Ndufa11 NADH dehydrogenase [ubiquinone] 1 alpha subcomplex subunit 11 in Mus musculus (entries 1 to 161 of 323)

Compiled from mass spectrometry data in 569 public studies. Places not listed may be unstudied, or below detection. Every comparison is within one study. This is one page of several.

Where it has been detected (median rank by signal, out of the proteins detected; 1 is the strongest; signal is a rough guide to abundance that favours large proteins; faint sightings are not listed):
* right ventricle	#360 of 4800 (4 studies, 260 to 830)
* left atrium	#390 of 5300 (2 studies, 290 to 480)
* right atrium	#400 of 5500 (2 studies, 310 to 490)
* large intestine	#560 of 7300 (1 study)
* aortic root	#360 of 2400 (1 study)
* cardiomyocytes	#300 of 1600 (4 studies, 170 to 710)
* stomach	#660 of 7700 (3 studies, 260 to 1500)
* left ventricle	#550 of 4700 (6 studies, 270 to 820)
* soleus muscle	#480 of 3500 (8 studies, middle half 330 to 880)
* heart	#480 of 3400 (36 studies, middle half 310 to 760)
* gonadal adipose tissue	#670 of 6400 (1 study)
* skeletal muscle	#540 of 3600 (13 studies, middle half 360 to 860)
* brown adipose tissue	#560 of 3800 (12 studies, middle half 280 to 700)
* brainstem	#670 of 5000 (2 studies, 400 to 940)
* skeletal muscle fibers	#400 of 1700 (2 studies, 230 to 570)
* intestinal epithelial cells	#860 of 7300 (1 study)
* MIN6 cells	#920 of 8300 (1 study)
* subcutaneous adipose tissue	#960 of 8700 (1 study)
* dentate gyrus	#730 of 4700 (1 study)
* cardiac outflow tract	#860 of 6200 (1 study)
* heart left ventricle	#550 of 2500 (6 studies, 78 to 2000)
* extensor digitorum longus muscle	#640 of 3400 (2 studies, 610 to 660)
* tibialis anterior muscle	#510 of 2000 (3 studies, 290 to 910)
* mini-oocytes	#920 of 6000 (1 study)
* kidney	#800 of 4500 (27 studies, middle half 640 to 990)
* medial forebrain bundle	#460 of 1500 (1 study)
* visceral adipose tissue	#1100 of 8700 (1 study)
* primary neurons	#1200 of 9200 (1 study)
* hypothalamus	#860 of 5000 (8 studies, middle half 690 to 1100)
* gastrocnemius muscle	#640 of 2700 (7 studies, 340 to 1100)
* splenic red pulp macrophages	#980 of 6400 (1 study)
* medial prefrontal cortex	#640 of 2400 (1 study)
* gastric epithelial cells	#860 of 4400 (1 study)
* caudate putamen	#520 of 1500 (1 study)
* kidney cortex	#560 of 1700 (1 study)
* peritoneal macrophages	#1100 of 6800 (1 study)
* dorsal root ganglion	#1300 of 7900 (3 studies, 910 to 1400)
* sperm	#920 of 4200 (3 studies, 620 to 2800)
* pancreas	#1200 of 7000 (3 studies, 1100 to 1900)
* cortex	#830 of 3400 (4 studies, 360 to 1300)
* ventral mesencephalon	#550 of 1500 (1 study)
* corpus callosum	#1100 of 5100 (2 studies, 720 to 1500)
* astrocytes	#1300 of 6800 (2 studies, 910 to 1600)
* brain endothelial cells	#1100 of 4900 (4 studies, 710 to 1300)
* thymus	#1400 of 7800 (3 studies, 830 to 2100)
* calvarial osteoblasts	#1100 of 4800 (1 study)
* hippocampus	#1000 of 4200 (39 studies, middle half 710 to 1400)
* superior mesenteric artery	#780 of 2400 (1 study)
* thoracic aorta	#1400 of 7900 (1 study)
* cortico-hippocampal neurons	#990 of 3800 (1 study)
* small intestine epithelium	#1100 of 4200 (2 studies, 1000 to 1100)
* circle of Willis	#1000 of 4000 (1 study)
* quadriceps muscle	#950 of 3100 (3 studies, 450 to 2000)
* heart infarct border zone	#930 of 2900 (1 study)
* glomerulus	#1100 of 4200 (3 studies, 910 to 1100)
* cerebral cortex	#1300 of 5600 (12 studies, middle half 920 to 2800)
* retina	#1200 of 4500 (10 studies, middle half 970 to 1500)
* triceps brachii muscle	#800 of 2000 (1 study)
* round spermatids	#1300 of 5200 (1 study)
* Purkinje cells	#960 of 2600 (1 study)
* kidney glomerulus	#1800 of 8800 (1 study)
* subcutaneous white adipose tissue	#1500 of 6100 (3 studies, 680 to 2100)
* striatum	#1500 of 5700 (5 studies, 760 to 5800)
* pancreatic islets	#1500 of 5900 (5 studies, 880 to 3200)
* brain	#1500 of 5400 (35 studies, middle half 800 to 1900)
* nucleus accumbens	#780 of 1500 (3 studies, 570 to 3000)
* intestine	#1800 of 7800 (2 studies, 1400 to 2200)
* hepatocytes	#1400 of 4900 (4 studies, 320 to 3300)
* liver	#1400 of 5100 (70 studies, middle half 1000 to 2200)
* bone marrow	#1600 of 6200 (3 studies, 1300 to 1900)
* hippocampal graft (Homo sapiens with Mus musculus)	#1800 of 7600 (1 study)
* lens fiber cells	#1000 of 2300 (1 study)
* kidney tubules	#1600 of 6100 (2 studies, 1300 to 2000)
* kidney (Mus musculus with Mouse kidney parvovirus)	#960 of 2100 (1 study)
* cecum	#1400 of 4200 (1 study)
* spleen	#1900 of 7500 (9 studies, middle half 1400 to 2400)
* jejunum	#1600 of 5400 (3 studies, 730 to 3000)
* adipose tissue	#1800 of 6500 (1 study)
* paw skin	#1800 of 6900 (2 studies, 1600 to 2100)
* colon	#1400 of 3700 (8 studies, middle half 1100 to 1700)
* spinal cord macrophages	#2100 of 8400 (1 study)
* flexor digitorum brevis muscle	#920 of 1700 (1 study)
* colon epithelium (Mus musculus with Citrobacter rodentium)	#1800 of 6300 (1 study)
* hippocampal neurons	#1900 of 7300 (2 studies, 1900 to 2000)
* glomeruli	#2300 of 9700 (1 study)
* muscle	#1400 of 3500 (2 studies, 820 to 1900)
* primary myoblasts	#1500 of 4100 (1 study)
* C2C12 myotubes	#1800 of 5400 (2 studies, 1600 to 2000)
* ovary	#2000 of 6900 (2 studies, 1900 to 2100)
* oocytes and preimplantation embryos	#1300 of 2600 (1 study)
* primary hepatocytes	#1800 of 4900 (2 studies, 1000 to 2500)
* lineage-negative bone marrow cells	#1600 of 4000 (1 study)
* cerebellum	#1500 of 3400 (9 studies, middle half 960 to 1500)
* neuroblastoma tumor	#2300 of 8200 (2 studies, 2100 to 2500)
* osteoclasts	#1500 of 3400 (1 study)
* CD8+ T cells	#2200 of 7100 (7 studies, 1900 to 4400)
* γδT17 cells	#2000 of 6100 (1 study)
* colon epithelial cells	#2000 of 5800 (4 studies, 790 to 3400)
* olfactory bulb	#1500 of 3200 (2 studies, 590 to 2400)
* small cell lung cancer cells	#2000 of 5700 (1 study)
* cerebral microvessels	#1300 of 2300 (1 study)
* embryonic fibroblasts	#2200 of 6700 (15 studies, middle half 1800 to 3500)
* oocytes	#1600 of 3700 (3 studies, 1300 to 1700)
* small intestine	#2100 of 6000 (2 studies, 1100 to 3100)
* marginal zone B cells	#1900 of 4900 (1 study)
* splenic marginal zone B cells	#1900 of 4900 (1 study)
* pancreatic epithelial cells	#2000 of 5400 (1 study)
* motor cortex	#1200 of 2100 (1 study)
* microglia	#2100 of 6000 (9 studies, middle half 1800 to 3100)
* mixed forebrain culture	#1600 of 3300 (1 study)
* full-grown oocytes	#1700 of 3800 (2 studies, 1300 to 2100)
* BV-2 cells	#2300 of 7100 (2 studies, 1300 to 3400)
* cortical neurons	#2300 of 6000 (5 studies, 1300 to 3900)
* lens	#1600 of 3100 (2 studies, 1200 to 2000)
* retinal progenitor cells	#2000 of 4700 (1 study)
* blood progenitor cells	#2600 of 8300 (1 study)
* cortical thymic epithelial cells	#1600 of 2900 (1 study)
* lung	#2300 of 6300 (11 studies, middle half 1600 to 2700)
* ileum	#1800 of 3800 (2 studies, 940 to 2700)
* hippocampal CA pyramidal cell layer	#1800 of 3800 (1 study)
* J774A.1 cells	#2300 of 5900 (1 study)
* naive CD4+ T cells	#1700 of 3100 (1 study)
* prefrontal cortex	#2400 of 6200 (3 studies, 850 to 3900)
* distal colon	#2300 of 6000 (1 study)
* diaphragm	#2400 of 6100 (1 study)
* intestinal organoids	#2200 of 5300 (2 studies, 1800 to 2600)
* fetal liver HSPCs	#1900 of 3800 (1 study)
* thalamus	#2200 of 5200 (2 studies, 500 to 3900)
* spinal cord	#1800 of 3500 (3 studies, 950 to 2000)
* cortical GFP-negative cells	#2000 of 3900 (2 studies, 1200 to 2800)
* epididymal white adipose tissue	#2400 of 5500 (4 studies, 1600 to 2500)
* neural retina	#2500 of 6200 (2 studies, 2100 to 3000)
* cultured hippocampal neurons	#2100 of 4400 (1 study)
* bone marrow monocytes	#2100 of 4100 (1 study)
* Y1 cells	#1900 of 3400 (1 study)
* rectus femoris muscle	#1700 of 2700 (1 study)
* gonadal white adipocytes	#2900 of 7600 (1 study)
* immortalized bone marrow-derived macrophages	#2500 of 5700 (2 studies, 1900 to 3200)
* iKras PDAC cells	#2400 of 5100 (1 study)
* E0771 cells	#2600 of 6000 (1 study)
* NCU10K cells	#2000 of 3600 (1 study)
* RAW264.7 cells	#2400 of 4900 (3 studies, 1000 to 2500)
* submandibular gland	#2100 of 3900 (1 study)
* spleen B cells	#2600 of 5900 (2 studies, 2000 to 3200)
* cultured microglia	#2900 of 7000 (1 study)
* bone marrow-derived macrophages	#2700 of 6300 (4 studies, 1900 to 3600)
* proximal colon	#2700 of 5900 (1 study)
* bone marrow pro/pre-B cells	#2300 of 4200 (1 study)
* testis	#2700 of 6200 (6 studies, 1900 to 4800)
* AML12 cells	#2700 of 5800 (2 studies)
* neural stem cells	#2800 of 6500 (2 studies, 1900 to 3800)
* KP-1 cells	#2100 of 3600 (1 study)
* muscle satellite cells	#1900 of 2700 (1 study)
* Hoxb8 progenitor cells	#2500 of 4800 (1 study)
* muscle stem cells	#2800 of 5900 (2 studies, 2300 to 3300)
* sublingual gland	#2300 of 3900 (1 study)
* preCFU-E bone marrow progenitors	#2400 of 4400 (1 study)
* mesangial cells	#2200 of 3500 (1 study)
* blood myeloid cells	#2900 of 6000 (1 study)
* embryonic stem cells	#2700 of 5200 (14 studies, middle half 2400 to 3500)
* B cells	#3000 of 6800 (2 studies, 2400 to 3700)